== Cldnd1 (Claudin domain-containing protein 1) in Mus musculus ==

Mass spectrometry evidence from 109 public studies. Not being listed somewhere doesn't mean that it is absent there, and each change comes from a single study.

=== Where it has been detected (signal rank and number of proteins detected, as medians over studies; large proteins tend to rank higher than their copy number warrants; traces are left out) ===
• podocytes	#2200 of 7400 (1 study)
• fetal liver HSPCs	#1600 of 3800 (1 study)
• C2C12 myotubes	#2300 of 5300 (2 studies, 2200 to 2400)
• cardiac outflow tract	#2600 of 6200 (1 study)
• MIN6 cells	#3000 of 8300 (1 study)
• pancreatic cancer cells	#2900 of 7100 (1 study)
• cerebral cortex	#3000 of 7000 (5 studies, 2100 to 6000)
• spinal cord stem cell cultures	#3100 of 7700 (1 study)
• hypothalamus	#3000 of 6600 (2 studies, 2700 to 3300)
• hippocampus	#3100 of 6700 (11 studies, middle half 2300 to 3900)
• calvarial osteoblasts	#2700 of 4800 (1 study)
• cerebellum	#3200 of 6900 (3 studies, 2300 to 4100)
• embryonic fibroblasts	#3700 of 8200 (5 studies, 2600 to 5200)
• brain	#3200 of 6100 (19 studies, middle half 2700 to 3800)
• kidney glomerulus	#3900 of 8800 (1 study)
• colon epithelium (Mus musculus with Citrobacter rodentium)	#3400 of 6300 (1 study)
• T-cell blasts	#2800 of 4100 (1 study)
• pancreatic cancer organoids	#3100 of 5100 (1 study)
• paw skin	#3700 of 6900 (2 studies, 3500 to 3800)
• glomeruli	#4400 of 9700 (1 study)
• Hepa 1-6 cells	#4000 of 7800 (1 study)
• primary neurons	#4400 of 9200 (1 study)
• cortex	#3700 of 6700 (1 study)
• kidney	#3800 of 6800 (4 studies, 2100 to 5700)
• colon	#4500 of 9400 (2 studies, 4400 to 4600)
• sciatic nerve	#3900 of 7100 (2 studies, 3400 to 4400)
• large intestine	#4100 of 7300 (1 study)
• kidney tubules	#3700 of 6100 (2 studies, 2900 to 4600)
• retina	#4200 of 7500 (2 studies, 3800 to 4700)
• hepatocytes	#4100 of 7100 (2 studies, 3700 to 4500)
• stomach	#4300 of 7700 (2 studies, 3700 to 4900)
• embryonic stem cells	#3700 of 5600 (1 study)
• striatum	#4400 of 7800 (3 studies, 3300 to 4700)
• CD8+ T cells	#4100 of 6900 (2 studies)
• cortical astrocytes	#4000 of 6500 (1 study)
• cardiomyocytes	#3700 of 5500 (1 study)
• lung fibroblasts	#4200 of 7100 (1 study)
• thalamus	#4800 of 8800 (1 study)
• liver	#4300 of 6800 (6 studies, 2300 to 4400)
• MH22a cells	#4100 of 6300 (1 study)
• hepatoma cells	#4900 of 8600 (1 study)
• liver sinusoidal endothelial cells	#4300 of 6500 (1 study)
• small intestine	#4400 of 6900 (1 study)
• thoracic aorta	#4800 of 7900 (1 study)
• tenocytes	#4200 of 6200 (1 study)
• prefrontal cortex	#4400 of 6400 (1 study)
• ML-1 cells	#4600 of 7100 (1 study)
• cultured microglia	#4600 of 7000 (1 study)
• forebrain	#4900 of 7600 (1 study)
• intestinal epithelial cells	#4900 of 7300 (1 study)
• lung	#5400 of 8400 (5 studies, 4000 to 6500)
• testis	#5600 of 8400 (1 study)

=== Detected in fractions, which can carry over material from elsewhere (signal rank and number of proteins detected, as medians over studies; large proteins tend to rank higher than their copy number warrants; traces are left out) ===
• M1 myeloid leukemia cells, cell surface	#120 of 800 (1 study)
• T-cell blasts, exosomes	#550 of 3100 (1 study)
• T-cell blasts, T-cell immunological synaptosomes	#770 of 3300 (1 study)
• brain microvessels, microvascular fragments	#1500 of 9100 (1 study)
• brain and spinal cord, myelin	#1200 of 4400 (1 study)

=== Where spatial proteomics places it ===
• plasma membrane	E14TG2a cells

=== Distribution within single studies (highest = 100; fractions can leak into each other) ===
• brain 100, stomach 58, lung 52, large intestine 50, down to gonadal adipose tissue 35
• fractions of 4T1 cells: motile vesicles 100, small extracellular vesicles 78, large extracellular vesicles 47, 2800 g pellet 42, down to blebbisomes 37

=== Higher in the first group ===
• LPS + IL-4 stimulation vs naive — primary B cells from mouse lymph nodes, activated in culture — quantified only in LPS + IL-4 (n=3)
• activated vs naive — primary B cells from mouse lymph nodes — quantified only in Activated control (n=3)
• LPS and IL-4 (24 h) vs naive — CD19+ B cells sorted from lymph nodes of adult C57BL/6 mice — quantified only in LPS + IL-4 (n=3)
• anti-CD40 + IL-4 (40 h) vs naive — B cells purified from lymph nodes of adult C57BL/6 mice — quantified only in CD40 + IL-4 (n=3)
• anti-IgM (40 h) vs naive — B cells purified from lymph nodes of adult C57BL/6 mice — quantified only in IgM (n=3)
• anti-IgM + anti-CD40 (40 h) vs naive — B cells purified from lymph nodes of adult C57BL/6 mice — quantified only in IgM + CD40 (n=3)
• anti-IgM + anti-CD40 + IL-4 (40 h) vs naive — B cells purified from lymph nodes of adult C57BL/6 mice — quantified only in IgM + CD40 + IL-4 (n=3)
• anti-IgM + IL-4 (40 h) vs naive — B cells purified from lymph nodes of adult C57BL/6 mice — quantified only in IgM + IL-4 (n=3)
• 4 weeks vs 1 week of age — brain of C57BL/6J mice — 1.7-fold (n=9)
• sorafenib vs DMSO — C2C12 mouse myotubes — 2.8-fold (n=3)
• CD3/CD28 activation for 24 h vs non-stimulated, empty vector — primary CD4+ T cells from mice transduced with an empty vector — 2.1-fold (n=4)
• CD3/CD28 activation for 48 h vs non-stimulated, empty vector — primary CD4+ T cells from mice transduced with an empty vector — 2.2-fold (n=4)
• CD3/CD28 stimulation for 48 h vs not stimulated, Foxk1 knockout — CD8+ T cells from wild-type mice — 2.5-fold (n=4)
• CYLD-deficient vs wild-type, day 3 of reprogramming — mouse embryonic fibroblasts and early iPSC colonies during reprogramming with Yamanaka factors — 4.9-fold (n=3)
• CYLD-deficient vs wild-type, day 4 of reprogramming — mouse embryonic fibroblasts and early iPSC colonies during reprogramming with Yamanaka factors — 1.5-fold (n=3)
• IL-4 vs untreated — cultured primary mouse mast cells — 1.8-fold (n=4)
• IgE and IL-4 vs untreated — cultured primary mouse mast cells — 1.8-fold (n=4)
• IL-4 and IL-33 vs untreated — cultured primary mouse mast cells — 2.2-fold (n=4)
• IgE, IL-4 and IL-33 vs untreated — cultured primary mouse mast cells — 2-fold (n=4)
• 24 h 2D culture of primary hepatocytes vs whole liver — primary hepatocytes isolated from liver of adult male C57BL/6NTac mice and 2D-cultured vs liver of adult male C57BL/6NTac mice — quantified only in Cultured 24 h (n=8)
• IFN-γ activation vs resting — phagosomes isolated from RAW264.7 mouse macrophages — quantified only in IFN-γ (n=3)
• fluvastatin pre-treatment vs none, both LPS + IL-4 in cholesterol-free medium — splenic B cells from adult C57BL/6J mice — 1.7-fold (n=4)

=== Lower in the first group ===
• rapamycin vs no rapamycin, both with anti-IgM + anti-CD40 + IL-4 — primary B cells from mouse lymph nodes, activated in culture — 1.8-fold (n=3)
• high-fat diet vs normal chow diet — liver of mice — 1.6-fold (n=8)

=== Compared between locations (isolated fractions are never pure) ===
• MoVes vs large EVs — extracellular vesicles from mouse 4T1 breast cancer cells — 1.8-fold higher (n=3)
• dorsal spinal cord vs dorsal root ganglia — Mus musculus — 2.6-fold higher (n=6)
• kidney vs brain — Mus musculus — 1.5-fold lower (n=2)
• liver vs brain — Mus musculus — 1.7-fold lower (n=2)
• TIS vs parental cell lysate — Mus musculus T-cell blasts — 30-fold higher (n=3)
• exosomes vs parental cell lysate — Mus musculus T-cell blasts — 71-fold higher (n=3)
• TIS vs parental cell lysate — Mus musculus T-cell blasts — 24-fold higher (n=3)
• exosomes vs parental cell lysate — Mus musculus T-cell blasts — 46-fold higher (n=3)